**GDSL esterase/lipase At2g23540 (At2g23540), Arabidopsis thaliana**

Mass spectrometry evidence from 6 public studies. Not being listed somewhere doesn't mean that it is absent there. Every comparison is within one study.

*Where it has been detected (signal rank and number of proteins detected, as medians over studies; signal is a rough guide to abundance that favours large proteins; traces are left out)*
* root [rank 2600 of 7100 (4 studies, 930 to 3000)]
* seed [rank 3900 of 7800 (1 study)]

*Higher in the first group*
* nitrogen starvation vs control with nitrogen — Arabidopsis thaliana Col-0 plants — 3.5-fold (n=4)
* nitrogen starvation vs control with nitrogen, in atg5 knockout — Arabidopsis thaliana plants — 2.4-fold (n=4)
* nitrogen starvation vs control with nitrogen, in atg7 knockout — Arabidopsis thaliana plants — 2.8-fold (n=4)
* nitrogen starvation vs control with nitrogen, in atg8 nine-gene mutant — Arabidopsis thaliana plants — 3.1-fold (n=4)